Homo sapiens CYP2C19 (Cytochrome P450 2C19)

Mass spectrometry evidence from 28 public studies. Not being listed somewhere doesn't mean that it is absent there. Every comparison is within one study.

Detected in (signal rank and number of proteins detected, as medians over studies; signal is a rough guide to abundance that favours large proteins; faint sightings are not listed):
• hepatocyte spheroids — #320 of 3200 (3 studies, 130 to 1900)
• hepatocytes — #410 of 3500 (7 studies, 200 to 1200)
• liver spheroids — #690 of 5900 (1 study)
• primary hepatocytes — #1000 of 4900 (3 studies, 340 to 1200)
• liver — #1400 of 4800 (14 studies, middle half 1200 to 2200)
• jejunal enterocytes — #1800 of 6200 (1 study)
• jejunal mucosa — #2200 of 6400 (1 study)
• intestinal organoid monolayers (Homo sapiens with microbial community) — #3400 of 6300 (1 study)

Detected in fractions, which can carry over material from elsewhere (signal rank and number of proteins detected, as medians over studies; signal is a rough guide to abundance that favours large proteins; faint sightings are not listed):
• liver, microsomes — #67 of 3800 (1 study)
• liver, RIPA-soluble fraction — #320 of 2200 (1 study)

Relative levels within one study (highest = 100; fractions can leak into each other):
• hepatocytes 100

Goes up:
• basal-out suspension culture vs Matrigel culture, both in differentiation medium for 6 days, in human jejunal enteroids derived from adult stem cells: 89x (n=4)
• apical-out suspension culture vs Matrigel culture, both in differentiation medium for 6 days, in human jejunal enteroids derived from adult stem cells: 13x (n=4)

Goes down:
• hepatocellular carcinoma tumor vs adjacent non-tumor tissue, in liver tissue from patients with hepatocellular carcinoma: 4.3x (n=124)
• severe alcohol-related hepatitis vs healthy liver, in RIPA-soluble protein fraction of human liver tissue: 5.9x (n=11)
• severe alcohol-related hepatitis vs alcohol-related cirrhosis, in RIPA-soluble protein fraction of human liver tissue: 3.9x (n=12)
• severe alcohol-related hepatitis vs healthy liver, in RIPA-insoluble protein fraction of human liver tissue: 2.8x (n=11)

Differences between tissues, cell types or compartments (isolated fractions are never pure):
• hepatic stellate cells vs hepatocytes, in Homo sapiens: quantified only in Hepatocytes (n=3)
• liver sinusoidal endothelial cells vs hepatocytes, in Homo sapiens: quantified only in Hepatocytes (n=3)